**Mus musculus Pigt GPI-anchor transamidase component PIGT**

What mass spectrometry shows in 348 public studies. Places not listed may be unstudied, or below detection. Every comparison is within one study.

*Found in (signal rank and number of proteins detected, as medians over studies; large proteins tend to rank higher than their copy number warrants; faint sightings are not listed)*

* gastric epithelial cells; rank 880 of 4400 (1 study)
* alveolar macrophages; rank 850 of 4000 (1 study)
* NSC-34 cells; rank 1300 of 6300 (1 study)
* colon epithelial cells; rank 1300 of 5800 (4 studies, 890 to 1800)
* large intestine; rank 1400 of 7300 (1 study)
* KP-1 cells; rank 1000 of 3600 (1 study)
* gonadal adipose tissue; rank 1500 of 6400 (1 study)
* bone marrow; rank 1700 of 7600 (2 studies, 1200 to 2300)
* spermatocytes; rank 1700 of 7000 (1 study)
* lymph node fibroblastic reticular cells; rank 1100 of 2800 (1 study)
* N9 microglia; rank 1700 of 6300 (1 study)
* Neuro-2a cells; rank 1800 of 6900 (3 studies, 1200 to 2600)
* KPK cells; rank 1300 of 3700 (1 study)
* MII oocytes; rank 1600 of 5200 (3 studies, 1400 to 1800)
* cortical astrocytes; rank 1800 of 6500 (1 study)
* subcutaneous adipose tissue; rank 2100 of 8700 (1 study)
* intestinal epithelial cells; rank 1900 of 7300 (1 study)
* liver-recruited macrophages; rank 1500 of 4600 (1 study)
* retina; rank 1800 of 6100 (5 studies, 1200 to 3100)
* late 2-cell embryo; rank 1700 of 5200 (2 studies, 1300 to 2000)
* colon epithelium (Mus musculus with Citrobacter rodentium); rank 1800 of 6300 (1 study)
* B16 cells; rank 1700 of 5600 (1 study)
* visceral adipose tissue; rank 2200 of 8700 (1 study)
* spinal cord macrophages; rank 2200 of 8400 (1 study)
* forebrain excitatory neurons; rank 1600 of 4700 (1 study)
* cancer-associated fibroblasts; rank 1800 of 5500 (1 study)
* AML cells; rank 1800 of 5600 (1 study)
* muscle stem cells; rank 2000 of 6900 (1 study)
* preosteoclasts; rank 1800 of 5600 (1 study)
* immortalized macrophages; rank 1700 of 4900 (1 study)
* Th17 cells; rank 1900 of 6000 (1 study)
* splenic red pulp macrophages; rank 2000 of 6400 (1 study)
* spinal cord stem cell cultures; rank 1800 of 4900 (1 study)
* late 1-cell embryo; rank 1900 of 5200 (2 studies, 1600 to 2100)
* T-cell blasts; rank 1700 of 4100 (1 study)
* IMG microglial cells; rank 2300 of 7700 (2 studies, 1800 to 2900)
* MIN6 cells; rank 2000 of 5600 (2 studies, 1500 to 2500)
* embryo head; rank 2300 of 7400 (1 study)
* cultured microglia; rank 2200 of 7000 (1 study)
* cortical cultures (Mus musculus with Human alphaherpesvirus 1); rank 1700 of 4100 (1 study)
* induced regulatory T cells; rank 1700 of 3800 (1 study)
* spinal cord neural stem cells; rank 2000 of 5400 (1 study)
* proximal colon; rank 2100 of 5900 (1 study)
* embryonic fibroblasts; rank 2300 of 6800 (14 studies, middle half 2200 to 2700)
* fibroblasts; rank 2500 of 7900 (1 study)
* ileum; rank 2200 of 6100 (1 study)
* blood myeloid cells; rank 2200 of 6000 (1 study)
* bone marrow-derived macrophages; rank 2200 of 6200 (7 studies, 1300 to 3000)
* soleus muscle; rank 2000 of 5100 (2 studies, 1600 to 2500)
* small intestine epithelium; rank 2000 of 4900 (1 study)
* microglia; rank 2200 of 6100 (8 studies, middle half 2000 to 3300)
* testis; rank 2300 of 6600 (6 studies, 2000 to 5000)
* Hoxb8-derived neutrophils; rank 1800 of 3900 (1 study)
* primary neurons; rank 2800 of 9200 (1 study)
* cortical cultures; rank 1900 of 4200 (1 study)
* LLC cells; rank 2200 of 5500 (1 study)
* bone marrow neutrophils; rank 1900 of 4100 (2 studies, 1100 to 2600)
* naive CD4+ T cells; rank 1900 of 4200 (2 studies, 1600 to 2200)
* cardiomyocytes; rank 2200 of 5800 (2 studies, 2200 to 2300)
* quadriceps muscle; rank 2000 of 4700 (2 studies, 1800 to 2200)
* LM3 cells; rank 2200 of 5800 (1 study)
* round spermatids; rank 2300 of 6100 (2 studies, 1600 to 3000)
* sperm; rank 2000 of 4600 (2 studies, 1900 to 2100)
* small intestine; rank 2300 of 6000 (2 studies, 1800 to 2800)
* distal colon; rank 2300 of 6000 (1 study)
* heart; rank 2300 of 5900 (5 studies, 1700 to 4000)
* spermatogonia; rank 2600 of 7300 (1 study)
* B16-F10 cells; rank 2600 of 7400 (1 study)
* intestinal organoids; rank 2200 of 5300 (2 studies, 1900 to 2600)
* GT1-7 cells; rank 1900 of 3700 (1 study)
* cytotoxic T cells; rank 2500 of 6600 (5 studies, 2300 to 3100)
* bone marrow inflammatory monocytes; rank 2500 of 6700 (1 study)
* subcutaneous white adipose tissue; rank 2600 of 7100 (2 studies, 1700 to 3600)
* dorsal root ganglion; rank 2800 of 7900 (3 studies, 2000 to 3100)
* skin fibroblasts; rank 2300 of 5400 (1 study)
* T cells; rank 2500 of 6100 (3 studies, 1700 to 2500)
* cortical neurons; rank 2600 of 6500 (4 studies, 2400 to 4600)
* small cell lung cancer cells; rank 2400 of 5700 (1 study)
* thymus; rank 2800 of 7900 (2 studies, 2700 to 3000)
* ovary; rank 2600 of 6900 (2 studies, 1800 to 3400)
* pericytes; rank 2300 of 5000 (1 study)
* lung tumor; rank 2400 of 5500 (1 study)
* prefrontal cortex; rank 2600 of 6300 (2 studies, 1900 to 3200)
* epididymal white adipose tissue; rank 2500 of 6200 (3 studies, 2100 to 2900)
* gonadal white adipocytes; rank 2900 of 7600 (1 study)
* natural killer cells; rank 2200 of 4600 (2 studies, 1900 to 2600)
* cerebellum; rank 2700 of 6600 (3 studies, 2600 to 4200)
* hepatoma cells; rank 3000 of 8600 (1 study)
* CD8+ T cells; rank 2700 of 6900 (8 studies, middle half 2400 to 3000)
* J774A.1 cells; rank 2500 of 5900 (1 study)
* Hoxb8 progenitor cells; rank 2300 of 4800 (1 study)
* lung; rank 2700 of 6800 (8 studies, middle half 2400 to 3300)
* Hoxb8-FL cells; rank 1700 of 2600 (1 study)
* lung fibroblasts; rank 2800 of 7100 (1 study)
* mIMCD3 cells; rank 2500 of 5400 (1 study)
* lung neutrophils; rank 2200 of 4200 (1 study)
* spleen B cells; rank 2600 of 5900 (2 studies)
* hematopoietic progenitor cells; rank 2800 of 6600 (1 study)
* pancreatic epithelial cells; rank 2500 of 5400 (1 study)
* oocytes; rank 2100 of 3700 (3 studies, 2000 to 3800)
* Th2 cells; rank 2900 of 7200 (2 studies, 1900 to 3900)
* C2C12 cells; rank 2900 of 7200 (1 study)
* C2C12 myotubes; rank 2500 of 5300 (2 studies, 2400 to 2700)
* podocytes; rank 2600 of 5500 (2 studies, 2100 to 3000)
* thoracic aorta; rank 3100 of 7900 (1 study)
* gastrocnemius muscle; rank 2300 of 4300 (2 studies, 2200 to 2400)
* colon; rank 3100 of 7500 (5 studies, 2100 to 3200)
* NIH-3T3 cells; rank 2700 of 5800 (4 studies, 2100 to 3000)
* cerebral cortex; rank 2900 of 6800 (7 studies, 1700 to 4400)
* B cells; rank 2800 of 6000 (3 studies, 2100 to 3200)
* lineage-negative bone marrow cells; rank 2300 of 4000 (1 study)
* neural retina; rank 2600 of 5300 (1 study)
* cortico-hippocampal neurons; rank 2200 of 3800 (1 study)
* primary myoblasts; rank 2300 of 4100 (1 study)
* cardiac outflow tract; rank 2900 of 6200 (1 study)
* Ba/F3 cells; rank 2600 of 5300 (2 studies, 2500 to 2800)
* diaphragm; rank 2800 of 6100 (1 study)
* embryo; rank 2700 of 5400 (2 studies, 2100 to 3300)
* pancreas; rank 3100 of 7400 (2 studies, 2400 to 3900)
* stomach; rank 3200 of 7700 (3 studies, 1500 to 4600)
* CD4+ T cells; rank 3100 of 7100 (6 studies, 1200 to 3900)
* glomeruli; rank 3600 of 9700 (1 study)
* naive CD8+ T cells; rank 2500 of 4700 (2 studies, 2200 to 2800)
* MutuDC cells; rank 3000 of 6400 (1 study)
* anterior presomitic mesoderm; rank 3200 of 7500 (1 study)
* thalamus; rank 3500 of 8800 (1 study)
* activated B cells; rank 3300 of 7800 (2 studies, 3100 to 3500)
* glomerulus; rank 2400 of 4000 (1 study)
* brain; rank 3000 of 6100 (19 studies, middle half 2600 to 3600)
* striatum; rank 3400 of 7800 (3 studies, 2700 to 3400)
* BV-2 cells; rank 3000 of 6200 (3 studies, 2400 to 4000)
* peritoneal macrophages; rank 3200 of 6800 (1 study)
* somites; rank 3400 of 7500 (1 study)
* full-grown oocytes; rank 2300 of 3400 (1 study)
* adipose tissue; rank 3200 of 6500 (1 study)
* blood progenitor cells; rank 3600 of 8300 (1 study)
* AML12 cells; rank 3000 of 5800 (2 studies, 2800 to 3100)
* skeletal muscle; rank 2400 of 3600 (3 studies, 790 to 2400)
* marginal zone B cells; rank 2800 of 4900 (1 study)
* splenic marginal zone B cells; rank 2800 of 4900 (1 study)
* pancreatic islets; rank 3600 of 8400 (3 studies, 3600 to 5700)
* brain endothelial cells; rank 3400 of 7200 (1 study)
* hippocampus; rank 3200 of 6600 (13 studies, middle half 2600 to 4400)
* liver sinusoidal endothelial cells; rank 3200 of 6500 (1 study)
* posterior presomitic mesoderm; rank 3500 of 7400 (1 study)
* tenocytes; rank 3200 of 6200 (1 study)
* lymph node T cells; rank 3400 of 7000 (1 study)
* CLU177 cells; rank 2600 of 4100 (1 study)
* mesangial cells; rank 2400 of 3500 (1 study)
* embryonic stem cells; rank 3300 of 6600 (10 studies, middle half 2800 to 3700)
* RAW264.7 cells; rank 3100 of 5500 (2 studies, 2600 to 3500)
* immortalized bone marrow-derived macrophages; rank 3100 of 5700 (2 studies, 2600 to 3600)
* macrophages; rank 3000 of 5500 (2 studies, 2700 to 3400)
* BMA3.1A7 cells; rank 3100 of 5500 (1 study)
* pancreatic cancer cells; rank 3500 of 7100 (1 study)
* heart left ventricle; rank 2900 of 5000 (1 study)
* brainstem; rank 2900 of 5000 (2 studies, 1800 to 4000)
* hepatocytes; rank 3500 of 7100 (2 studies, 3000 to 4000)
* Hepa 1-6 cells; rank 3700 of 7800 (1 study)
* glomerular endothelial cells; rank 2700 of 4000 (1 study)
* kidney; rank 3600 of 7100 (8 studies, middle half 2600 to 4100)
* liver; rank 3300 of 6000 (31 studies, middle half 2800 to 3900)
* brown adipose tissue; rank 3300 of 6100 (3 studies, 2800 to 4100)
* MH22a cells; rank 3400 of 6300 (1 study)
* γδT17 cells; rank 3400 of 6100 (1 study)
* pancreatic cancer organoids; rank 3100 of 5100 (1 study)
* bone marrow monocytes; rank 2800 of 4100 (1 study)
* colon (Mus musculus with Citrobacter rodentium); rank 3000 of 4700 (1 study)
* forebrain; rank 3800 of 7600 (1 study)
* cecum; rank 2900 of 4200 (1 study)
* retinal progenitor cells; rank 3100 of 4700 (1 study)
* jejunum; rank 3900 of 7600 (2 studies, 3100 to 4800)
* bEnd.3 cells; rank 3300 of 5300 (2 studies)
* gastruloids; rank 3000 of 4400 (1 study)
* left ventricle; rank 3300 of 5100 (2 studies, 3000 to 3600)
* activated CD4+ T cells; rank 3100 of 4400 (1 study)
* spleen; rank 4200 of 8100 (7 studies, 1500 to 4800)
* calvarial osteoblasts; rank 3200 of 4800 (1 study)
* mast cells; rank 3800 of 6600 (1 study)
* hypothalamus; rank 3900 of 6700 (4 studies, 2900 to 4200)
* sciatic nerve; rank 4000 of 7100 (2 studies, 3600 to 4400)
* head; rank 3600 of 5800 (1 study)
* kidney glomerulus; rank 4500 of 8800 (1 study)
* hippocampal neurons; rank 4100 of 7300 (2 studies, 3700 to 4600)
* intestine; rank 4400 of 8000 (1 study)
* activated splenocytes; rank 3500 of 5000 (1 study)
* CGR8 cells; rank 3800 of 6000 (1 study)
* neural stem cells; rank 4100 of 6200 (2 studies, 2300 to 5900)
* mini-oocytes; rank 4200 of 6000 (1 study)
* cortex; rank 4400 of 6700 (1 study)
* ML-1 cells; rank 4800 of 7000 (1 study)

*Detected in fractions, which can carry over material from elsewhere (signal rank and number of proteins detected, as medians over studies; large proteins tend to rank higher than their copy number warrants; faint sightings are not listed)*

* lung, extracellular vesicles; rank 120 of 2600 (1 study)
* B16-F10 cells, protein aggregates; rank 220 of 1400 (1 study)
* intestine, integral membranes; rank 390 of 1900 (1 study)
* adipocytes, extracellular vesicles; rank 390 of 1800 (1 study)
* spleen, integral membranes; rank 650 of 2200 (1 study)
* inferior colliculus, synaptosome-enriched P2 fraction; rank 940 of 4700 (1 study)
* J774 macrophages, light membranes; rank 780 of 3100 (1 study)
* bone marrow, membranes; rank 1300 of 8500 (1 study)
* brain, extracellular vesicles; rank 1000 of 3700 (1 study)

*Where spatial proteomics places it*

* endoplasmic reticulum and golgi apparatus; E14TG2a cells
* endoplasmic reticulum; cortical neurons

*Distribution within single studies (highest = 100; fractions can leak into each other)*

* lung 100, kidney 51, spleen 41, thymus 41
* MII oocytes 100, late 2-cell embryo 90, 4-cell embryo 82, 8-cell embryo 79, down to blastocyst 42
* bone marrow 100, large intestine 95, gonadal adipose tissue 92, stomach 82, down to heart 39
* dorsal root ganglion 100, dorsal spinal cord 49
* fractions of 4T1 cells: motile vesicles 100, 2800 g pellet 66, blebbisomes 53, large extracellular vesicles 19, down to small extracellular vesicles 2

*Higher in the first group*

* cytoplasmic fraction of bone marrow cells from INR leukemic mice co-cultured with bone marrow endothelial cells; Compound 27 Elovl1 inhibitor (5 days) vs vehicle: 1.8-fold (n=3)
* sorted CD45-intermediate B220-intermediate IgM-negative pro- and pre-B cell precursors from bone marrow of mice; leukemia with heterozygous mutant IL7R vs control pro/pre-B cells: 1.6-fold (n=3)
* sorted CD45-intermediate B220-intermediate IgM-negative pro- and pre-B cell precursors from bone marrow of mice; leukemia with homozygous mutant IL7R vs control pro/pre-B cells: 1.8-fold (n=3)
* primary CD4+ T cells from mice transduced with an empty vector; CD3/CD28 activation for 24 h vs non-stimulated, empty vector: 1.6-fold (n=4)
* primary CD4+ T cells from mice transduced with an empty vector; CD3/CD28 activation for 48 h vs non-stimulated, empty vector: 1.6-fold (n=4)
* EpCAM+ colonic epithelial cells sorted from distal colon of C57BL/6 mice; wild-type C. rodentium-attached cells (6 dpi) vs uninfected: 1.4-fold (n=3)
* EpCAM+ colonic epithelial cells sorted from distal colon of C57BL/6 mice; CRM12 C. rodentium-attached cells (6 dpi) vs uninfected: 1.4-fold (n=3)
* mouse embryonic fibroblasts and early iPSC colonies during reprogramming with Yamanaka factors; CYLD-deficient vs wild-type, day 4 of reprogramming: 1.6-fold (n=3)
* mouse embryonic stem cell-derived gastruloids; 120 h vs 0 h: 1.5-fold (n=3)
* J774.2 mouse macrophage cells; Mycobacterium tuberculosis infection (MOI 5, 24 h) vs uninfected: 2-fold (n=3)
* left ventricle of adult mice; high-fat diet, L-NAME and chronic hypoxia vs standard chow diet: 1.5-fold (n=5)
* livers of 5-week-old HyD-LIR flox/flox mice; hepatocyte-specific HyD-LIR-Venus expression (Alb-Cre) vs HyD-LIR flox/flox control without Cre: 2.3-fold
* cytoplasmic fraction of livers from 3-month-old C57BL/6 mice; hepatocyte-specific Atg7 knockout vs control: 2.6-fold
* cytoplasmic fraction of livers from 3-month-old C57BL/6 mice; hepatocyte Atg7 knockout with p62 S351A vs control: 1.9-fold
* cytoplasmic fraction of livers from 3-month-old C57BL/6 mice; hepatocyte Atg7 knockout with p62 T352A vs control: 2.4-fold
* mouse NIH-3T3 fibroblasts; valinomycin vs vehicle: quantified only in Valinomycin (n=3)
* phagosomes isolated from RAW264.7 mouse macrophages; IFN-γ activation vs resting: quantified only in IFN-γ (n=3)
* sorted male germ cells from mouse testis; zygotene vs leptotene spermatocytes: 2.2-fold (n=3)
* subcutaneous white adipose tissue of adult male C57BL/6 mice; high-fat diet vs control diet: 1.6-fold (n=6)

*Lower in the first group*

* primary B cells from mouse lymph nodes; activated vs naive: 1.8-fold (n=3)
* blastocysts from C57BL/6J female x PWK/PhJ male mice, cultured in vitro from 8-cell embryos vs full-grown oocytes of C57BL/6J female mice; blastocyst vs full-grown oocyte: 4.4-fold (n=2)
* brain of C57BL/6J mice; 4 weeks vs 1 week of age: 1.7-fold (n=9)
* mouse embryonic stem cell-derived gastruloids; 48 h vs 0 h: 1.5-fold (n=3)
* mouse embryonic stem cell-derived gastruloids; 72 h vs 0 h: 1.5-fold (n=3)
* mouse embryonic stem cell-derived gastruloids; 96 h vs 0 h: 1.7-fold (n=3)
* cultured primary mouse mast cells; IL-4 vs untreated: 1.7-fold (n=4)
* cultured primary mouse mast cells; IgE and IL-4 vs untreated: 1.7-fold (n=4)
* mouse MH22a hepatoma cells; tirapazamine-resistant subline (kept in 5 µM tirapazamine) vs parental line: 1.4-fold (n=3)
* oocyte-like cells (mini-oocytes) induced in culture from mouse embryonic stem cells vs fully grown oocytes collected from ovaries of mice; 8F mini-oocytes (day 21) vs in vivo fully grown oocytes: 1.8-fold (n=3)
* mouse oocytes and preimplantation embryos; morula vs 8-cell embryo: 1.6-fold (n=3)
* oocytes isolated from mouse ovaries; postnatal day 5 vs day 2: 1.9-fold (n=6)

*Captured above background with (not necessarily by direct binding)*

* acyl-biotin exchange pull-downs from immortalized mouse bone marrow-derived macrophages; hydroxylamine-treated vs no-hydroxylamine control, untreated cells: quantified only in untreated HA+ (n=3)
* acyl-biotin exchange pull-downs from immortalized mouse bone marrow-derived macrophages; hydroxylamine-treated vs no-hydroxylamine control, LPS-stimulated cells: quantified only in LPS HA+ (n=3)

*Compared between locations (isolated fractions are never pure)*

* extracellular vesicles from mouse 4T1 breast cancer cells; MoVes vs small EVs: 50-fold higher (n=3)
* extracellular vesicles from mouse 4T1 breast cancer cells; MoVes vs large EVs: 4.3-fold higher (n=3)
* Mus musculus; brain capillary fraction vs whole brain lysate: 1.5-fold higher (n=4)
* Mus musculus; dorsal spinal cord vs dorsal root ganglia: 2-fold lower (n=6)
* Mus musculus; kidney vs brain: 1.3-fold lower (n=2)
* Mus musculus nuclear extract; kidney vs liver, ZT7: 1.7-fold lower (n=3)
* Mus musculus; liver vs brain: 1.3-fold lower (n=2)
* Mus musculus; lung vs kidney: 1.7-fold higher (n=3)
* Mus musculus T-cell blasts; TIS vs parental cell lysate: 1.8-fold higher (n=3)